**Mus musculus Dystrobrevin alpha (Dtna)**

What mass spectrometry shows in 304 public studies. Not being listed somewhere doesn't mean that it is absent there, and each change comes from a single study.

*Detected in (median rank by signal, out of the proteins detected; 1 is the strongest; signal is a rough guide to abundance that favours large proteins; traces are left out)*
  thoracic aorta  rank 570 of 4400 (2 studies, 340 to 790)
  cerebral microvessels  rank 460 of 2300 (1 study)
  olfactory bulb  rank 690 of 5200 (2 studies, 570 to 810)
  midbrain  rank 800 of 5100 (1 study)
  aortic root  rank 580 of 2400 (1 study)
  flexor digitorum brevis muscle  rank 480 of 1700 (1 study)
  aorta  rank 710 of 3600 (5 studies, 430 to 1000)
  cortical GFP-negative cells  rank 850 of 4700 (1 study)
  intestinal smooth muscle  rank 400 of 960 (1 study)
  right ventricle  rank 930 of 4800 (4 studies, 810 to 1000)
  heart infarct border zone  rank 740 of 2900 (1 study)
  left atrium  rank 1000 of 5300 (2 studies, 920 to 1100)
  small mesenteric artery  rank 460 of 1100 (1 study)
  muscle  rank 820 of 3500 (2 studies, 620 to 1000)
  extensor digitorum longus muscle  rank 820 of 3400 (2 studies, 530 to 1100)
  right atrium  rank 1100 of 5500 (2 studies, 980 to 1100)
  thalamus  rank 1400 of 8800 (1 study)
  left ventricle  rank 990 of 4700 (6 studies, 850 to 1100)
  aortic arch  rank 670 of 1900 (2 studies, 410 to 930)
  skeletal muscle  rank 930 of 3500 (14 studies, middle half 650 to 1300)
  heart left ventricle  rank 780 of 2200 (5 studies, 370 to 1100)
  circle of Willis  rank 1100 of 4000 (1 study)
  corpus callosum  rank 1200 of 5100 (2 studies, 930 to 1500)
  middle cerebral artery  rank 570 of 1100 (1 study)
  triceps brachii muscle  rank 770 of 2000 (1 study)
  superior mesenteric artery  rank 860 of 2400 (1 study)
  rectus femoris muscle  rank 910 of 2700 (1 study)
  frontal cortex  rank 1300 of 5400 (2 studies, 850 to 1700)
  cerebellum  rank 1200 of 4500 (10 studies, middle half 970 to 1400)
  gastrocnemius muscle  rank 1100 of 3400 (5 studies, 920 to 1200)
  diaphragm  rank 1400 of 6100 (1 study)
  stomach  rank 1600 of 7700 (3 studies, 1100 to 2600)
  dorsal root ganglion  rank 1700 of 7900 (3 studies, 720 to 2100)
  cardiomyocytes  rank 820 of 1800 (3 studies, 570 to 970)
  sciatic nerve  rank 1300 of 4500 (3 studies, 1100 to 1700)
  tibialis anterior muscle  rank 880 of 2000 (3 studies, 790 to 900)
  heart  rank 1200 of 3700 (32 studies, middle half 800 to 1600)
  striatum  rank 1500 of 5400 (8 studies, middle half 1100 to 1900)
  astrocytes  rank 1700 of 6800 (2 studies, 810 to 2600)
  large intestine  rank 1800 of 7300 (1 study)
  soleus muscle  rank 1500 of 4500 (6 studies, 620 to 1900)
  brain  rank 1600 of 5100 (39 studies, middle half 1400 to 2000)
  forebrain  rank 2000 of 7600 (1 study)
  Purkinje cells  rank 1200 of 2600 (1 study)
  hippocampal neurons  rank 2000 of 7300 (2 studies, 1500 to 2500)
  lung  rank 1800 of 5700 (16 studies, middle half 1400 to 2200)
  mixed forebrain culture  rank 1400 of 3300 (1 study)
  hypothalamus  rank 1900 of 6200 (6 studies, 800 to 2600)
  cerebral cortex  rank 1700 of 4800 (14 studies, middle half 1400 to 2100)
  quadriceps muscle  rank 1400 of 3100 (3 studies, 620 to 1900)
  hippocampus  rank 1700 of 4400 (35 studies, middle half 1300 to 2100)
  cortico-hippocampal neurons  rank 1600 of 3800 (1 study)
  neural stem cells  rank 990 of 1500 (1 study)
  nucleus accumbens  rank 1900 of 5400 (1 study)
  cultured hippocampal neurons  rank 1800 of 4400 (1 study)
  spinal cord  rank 1900 of 5300 (2 studies, 1700 to 2200)
  dentate gyrus  rank 1700 of 3800 (2 studies, 1600 to 1800)
  cortical neurons  rank 2100 of 5800 (4 studies, 1700 to 4400)
  prefrontal cortex  rank 2100 of 5600 (4 studies, 1700 to 2300)
  hippocampal CA pyramidal cell layer  rank 1800 of 3800 (1 study)
  cortical astrocytes  rank 2400 of 6500 (1 study)
  spinal cord stem cell cultures  rank 2100 of 4900 (1 study)
  dentate gyrus granule cell layer  rank 1900 of 3700 (1 study)
  muscle-tendon junction  rank 1800 of 3400 (1 study)
  brain endothelial cells  rank 2200 of 4900 (4 studies, 1900 to 2300)
  cecum  rank 2100 of 4200 (1 study)
  glomerulus  rank 2800 of 7400 (2 studies, 2300 to 3300)
  neural retina  rank 2700 of 6200 (2 studies, 2600 to 2700)
  colon  rank 2700 of 6100 (6 studies, 1300 to 5500)
  cortex  rank 2500 of 5400 (2 studies, 2300 to 2700)
  primary neurons  rank 3400 of 9200 (1 study)
  retina  rank 2600 of 5400 (6 studies, 2400 to 3100)
  kidney  rank 3000 of 7000 (4 studies, 1700 to 5300)
  ventral tegmental area  rank 2000 of 3200 (1 study)
  testis  rank 3300 of 8400 (3 studies, 3200 to 4900)
  tendon  rank 2200 of 3600 (1 study)
  intestine  rank 3300 of 7800 (2 studies, 2500 to 4200)
  spleen  rank 3300 of 7400 (4 studies, 2300 to 4900)
  submandibular gland  rank 2400 of 3900 (1 study)
  glomeruli  rank 3900 of 9700 (1 study)
  NIH-3T3 cells  rank 3100 of 6200 (2 studies, 2300 to 4000)
  gastric epithelial cells  rank 2700 of 4400 (1 study)
  cortical cultures  rank 2700 of 4200 (1 study)
  epididymal white adipose tissue  rank 3400 of 6700 (2 studies, 2200 to 4600)
  gonadal adipose tissue  rank 3300 of 6400 (1 study)
  podocytes  rank 3100 of 5500 (2 studies, 1200 to 5000)
  sublingual gland  rank 2600 of 3900 (1 study)
  lung tumor  rank 3000 of 5000 (2 studies, 2500 to 3400)
  cortical cultures (Mus musculus with Human alphaherpesvirus 1)  rank 2800 of 4100 (1 study)
  liver  rank 3800 of 7400 (7 studies, 2500 to 5500)
  small intestine  rank 3500 of 6000 (2 studies, 2300 to 4700)
  kidney glomerulus  rank 4200 of 8800 (1 study)
  forebrain excitatory neurons  rank 3100 of 4700 (1 study)
  subcutaneous white adipose tissue  rank 3600 of 6100 (1 study)
  primary myoblasts  rank 3900 of 6000 (1 study)
  distal colon  rank 3900 of 6000 (1 study)
  proximal colon  rank 4100 of 5900 (1 study)
  fibroblasts  rank 4800 of 7900 (1 study)
  visceral adipose tissue  rank 5100 of 8700 (1 study)
  subcutaneous adipose tissue  rank 5100 of 8700 (1 study)
  muscle stem cells  rank 4600 of 6900 (1 study)
  C2C12 cells  rank 4700 of 7200 (1 study)
  embryonic fibroblasts  rank 5000 of 7900 (2 studies, 4600 to 5400)
  hippocampal graft (Homo sapiens with Mus musculus)  rank 5000 of 7600 (1 study)

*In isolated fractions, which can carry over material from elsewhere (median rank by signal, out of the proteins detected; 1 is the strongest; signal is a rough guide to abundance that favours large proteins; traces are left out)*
  skeletal muscle, integral membranes  rank 280 of 1100 (1 study)
  urinary bladder, integral membranes  rank 390 of 1800 (1 study)
  brain microvessels, microvascular fragments  rank 1000 of 9100 (1 study)
  heart, membranes  rank 820 of 4900 (1 study)
  gastrocnemius muscle, soluble fraction  rank 800 of 4300 (1 study)
  heart, decellularized extracellular matrix  rank 700 of 2600 (1 study)
  brain, synaptic vesicles  rank 790 of 3100 (1 study)
  cerebral cortex, synaptoneurosomes  rank 1400 of 8600 (1 study)
  cerebellum, synaptic membranes  rank 860 of 3000 (1 study)
  brain, membranes  rank 1000 of 4300 (2 studies, 1000 to 1100)
  heart left ventricle, soluble fraction  rank 1100 of 3800 (1 study)
  retina, membranes  rank 1200 of 4200 (1 study)
  hippocampus, synaptosomes  rank 1900 of 6600 (2 studies, 1400 to 2300)
  hippocampus, cytosol  rank 2100 of 7800 (1 study)
  cerebral cortex, synaptosomes  rank 2300 of 8100 (1 study)

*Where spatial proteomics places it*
  plasma membrane  E14TG2a cells

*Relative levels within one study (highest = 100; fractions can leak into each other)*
  podocytes 100
  brain 100, kidney 36, liver 32
  skeletal muscle 100, heart 82, stomach 79, brain 61, down to bone marrow 10
  sciatic nerve 100, dorsal root ganglion 39, dorsal spinal cord 37, paw skin 16

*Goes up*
  brain of C57BL/6J mice | 4 weeks vs 1 week of age | 1.6x (n=9)
  C2C12 mouse myoblast cells | Zbed6 knockout vs wild type | 1.6x
  mouse embryonic fibroblasts and early iPSC colonies during reprogramming with Yamanaka factors | CYLD-deficient vs wild-type, day 3 of reprogramming | 1.8x (n=3)
  mouse EPP2 pancreatic cancer cells with doxycycline-induced Cas9 | Ctu1 knockout vs control, both with 50 nM rapamycin | 1.8x (n=5)
  mouse EPP2 pancreatic cancer cells with doxycycline-induced Cas9 | Elp3 knockout vs control, both with 50 nM rapamycin | 1.8x (n=5)
  mouse EPP2 pancreatic cancer cells with doxycycline-induced Cas9 | 50 nM rapamycin (40 h) vs DMSO in Ctu1 knockout cells | 2.1x (n=5)
  mouse EPP2 pancreatic cancer cells with doxycycline-induced Cas9 | 50 nM rapamycin (40 h) vs DMSO in Elp3 knockout cells | 1.8x (n=5)
  kidney of C57BL/6J mice | 4 weeks vs 1 week of age | 1.7x (n=10)
  lungs of adult female Balb/c mice | 4T1 tumor-bearing sham-irradiated vs non-tumor-bearing control | 3.1x (n=4)
  allograft tumors of mouse melanoma cells grown in C57BL/6 mice | Ndufs4 knockout vs non-targeting control | 1.5x (n=4)
  mouse NIH-3T3 fibroblasts | valinomycin with oleic acid vs valinomycin alone | quantified only in Valinomycin + oleic acid (n=3)
  spleen of C57BL/6J mice | 8 weeks vs 4 weeks of age | 1.6x (n=10)

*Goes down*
  whole aorta of Srf-floxed mice treated with tamoxifen | smooth muscle Srf knockout vs Cre-negative control | 1.9x (n=6)
  decellularized extracellular matrix of colon from mice | DSS colitis day 10 vs healthy | 2.6x (n=5)
  mouse embryonic fibroblasts and early iPSC colonies during reprogramming with Yamanaka factors | day 3 vs day 0 of reprogramming, wild-type | 3.6x (n=3)
  mouse embryonic fibroblasts and early iPSC colonies during reprogramming with Yamanaka factors | day 3 vs day 0 of reprogramming, CYLD-deficient | 2.9x (n=3)
  heart tissue of mice | heterozygous Chchd10 mutant knock-in vs wild type | 1.7x (n=4)
  isolated glomeruli of mice | anti-THSD7A IgG vs control IgG, in wild-type mice | 1.7x (n=7)
  isolated glomeruli of mice | podocyte-specific Thsd7a knockout vs wild type, both injected with control IgG | 1.5x (n=8)
  lung of adult C57BL/6J mice | bleomycin (21 days) vs PBS, in wild type | 1.3x (n=3)
  right ventricle of mice | Pkp2 conditional knockout vs control | 1.4x (n=5)
  superior mesenteric artery of 14-week-old mice | smooth muscle-specific LRP1 knockout vs wild type | 2.2x (n=4)
  visceral white adipose tissue of adult male C57BL/6 mice | high-fat diet vs control diet | 3x (n=6)

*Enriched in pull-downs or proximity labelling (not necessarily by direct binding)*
  streptavidin pull-downs of biotinylated proteins from cortex of adult mice with astrocyte-specific AAV expression | astrocyte TurboID pull-down vs tdTomato control pull-down, both PBS-injected | 6.3x (n=3)
  streptavidin pull-downs of biotinylated proteins from cortex of adult mice with astrocyte-specific AAV expression | astrocyte TurboID pull-down vs tdTomato control pull-down, both LPS-injected | 13x (n=3)
  streptavidin pull-downs of biotinylated proteins from isolated cortical blood vessels of adult mice with astrocyte-specific AAV expression | astrocyte TurboID endfoot pull-down vs tdTomato control pull-down, both PBS-injected | 3.9x (n=3)
  pull-downs with anti-gephyrin or control binders from cortex and hippocampus lysates of adult C57BL/6J mice vs pull-downs with control IgG from cortex and hippocampus lysates of adult C57BL/6J mice | anti-gephyrin antibody 3B11 pull-down vs control IgG pull-down | quantified only in 3B11 antibody (n=3, technical repeats)
  biotin-labeled proteins enriched from mouse cerebellum after in vivo photo-proximity labeling with GRID2 nanobody Nb381-DBF and labeling reagent 2 | light irradiation (50 mA) vs 0 mA | 2.1x (n=2)
  streptavidin pull-downs of biotinylated proteins from mouse cortical neurons | PSD95 turboID vs no turboID | 2x (n=2)
  anti-FLAG pull-downs from cultured mouse primary neurons | FLAG-Egr1-uORF pull-down vs NIF control pull-down, without cLTP | 2.2x (n=3)
  streptavidin pull-downs from somatosensory cortex of Sim1-Cre mice (layer 5 PT neurons) | PSD-targeted TurboID vs no TurboID | quantified only in Sim1 PSD (n=2)
  streptavidin pull-downs from sternocleidomastoid muscle of biotin-injected mice | neurofascin-155-TurboID proximity labelling vs no-TurboID control | quantified only in Nfasc-TurboID (n=2)

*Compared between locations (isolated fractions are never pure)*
  Mus musculus synaptic membranes | cerebellum vs hippocampus, males | 1.6x higher (n=4)
  laser-capture microdissected regions of mouse small intestine | crypt region (Paneth cell-enriched) vs smooth muscle | 7.5x lower (n=3)
  Mus musculus | kidney vs brain | 2.8x lower (n=2)
  Mus musculus | liver vs brain | 3.1x lower (n=2)
  Mus musculus nuclear extract | lung vs liver, ZT7 | quantified only in Lung ZT7 (n=3)
  Mus musculus nuclear extract | lung vs liver, ZT10 | quantified only in Lung ZT10 (n=3)
  Mus musculus | podocytes vs endothelial cells | quantified only in podocyte (n=5)

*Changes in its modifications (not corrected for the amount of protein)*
  S356 phosphorylation (Q9D2N4): muscle bundles of mice | compound 258 (2 h) vs vehicle (2 h) | 5.8x lower (n=5)
  S568 phosphorylation (Q9D2N4): cortex of 4-6 week-old mice | TrkC D240A;D242A knock-in vs wild type | 1.5x lower (n=4)
  S645 phosphorylation (Q9D2N4): Erk1-knockout, Erk2-null mouse embryonic stem cells expressing analogue-sensitive Erk2 Q103A and inducible cRAF-ErT2 | 4OHT induction of cRAF-ErT2 (2 h) vs non-induced, both with DMSO | 1.5x lower (n=3)
  S645 phosphorylation (Q9D2N4): Erk1-knockout, Erk2-null mouse embryonic stem cells expressing analogue-sensitive Erk2 Q103A and inducible cRAF-ErT2 | 1-NM-PP1 vs DMSO pretreatment, both with 4OHT induction | 1.6x higher (n=3)
  S645 phosphorylation (Q9D2N4): hippocampus of adult male C57BL/6N mice | pilocarpine-induced status epilepticus vs mock treatment, both 4 h after, diazepam given to both | 1.4x higher (n=4)
  S645 phosphorylation (Q9D2N4): quiescent primary lung fibroblasts from mice, grown to confluence in culture | 450 mOsm/l medium vs 350 mOsm/l control, both at 37 °C | 1.6x higher (n=2)
  S666 phosphorylation (Q9D2N4): hippocampus of adult male C57BL/6N mice | pilocarpine-induced status epilepticus vs mock treatment, both 4 h after, diazepam given to both | 1.6x higher (n=4)
  S666 phosphorylation (Q9D2N4): hippocampus of adult male C57BL/6N mice | pilocarpine-induced status epilepticus vs mock treatment, both 24 h after, diazepam given to both | 1.4x higher (n=4)
  S666 phosphorylation (Q9D2N4): quiescent primary lung fibroblasts from mice, grown to confluence in culture | 450 mOsm/l medium vs 350 mOsm/l control, both at 37 °C | 1.4x higher (n=2)
  T501 phosphorylation (Q9D2N4): ULK1/ULK2 double knockout mouse embryonic fibroblasts | HBSS starvation (1 h) vs fed DMEM, in ULK1-re-expressing cells | 2.3x lower (n=5)
  T593 phosphorylation (Q9D2N4): hippocampus of adult male C57BL/6N mice | pilocarpine-induced status epilepticus vs mock treatment, both 4 h after, diazepam given to both | 1.4x higher (n=4)
  Y705 phosphotyrosine (Q9D2N4): mouse NMuMG mammary epithelial cells stably expressing the indicated construct | Fgfr2 lacking exon 18 vs full-length Fgfr2 | 3.2x higher (n=3)